Title: AGO1 – Protein argonaute-2, Gallus gallus

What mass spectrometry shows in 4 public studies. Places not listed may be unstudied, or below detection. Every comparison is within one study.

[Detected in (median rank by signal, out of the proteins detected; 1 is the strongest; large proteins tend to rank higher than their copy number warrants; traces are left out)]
• brain: rank 1600 of 6300 (1 study)
• chondrogenic micromass culture: rank 2400 of 5900 (1 study)
• bursa of Fabricius (Gallus gallus with Reticuloendotheliosis virus): rank 3000 of 5600 (1 study)
• liver: rank 3100 of 5300 (1 study)

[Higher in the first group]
• day 15 vs day 1 of chondrogenic culture [chondrogenic micromass cultures from chicken embryonic limb bud chondroprogenitor cells]: 1.9× (n=3)
• day 6 vs day 1 of chondrogenic culture [chondrogenic micromass cultures from chicken embryonic limb bud chondroprogenitor cells]: 1.9× (n=3)